Title: parE – DNA topoisomerase 4 subunit B in Bordetella pertussis [Q7VYP7]

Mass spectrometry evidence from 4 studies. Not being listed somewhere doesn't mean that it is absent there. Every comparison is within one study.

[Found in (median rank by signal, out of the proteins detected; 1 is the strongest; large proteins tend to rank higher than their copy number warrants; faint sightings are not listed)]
• cultured cells	rank 540 of 1500 (4 studies, 280 to 560)

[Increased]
• hfq deletion vs wild type, both in iron-depleted medium — Bordetella pertussis Tohama I cultured in Steiner-Scholte medium — 3.8× (n=4)
• iron-depleted vs iron-replete medium, hfq mutant — Bordetella pertussis Tohama I cultured in Steiner-Scholte medium — 5.6× (n=4)

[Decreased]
• JN1 rplN 5'-UTR mutant vs wild type — Bordetella pertussis Tohama I bacterial cells grown in Stainer-Scholte medium — 1.5× (n=3)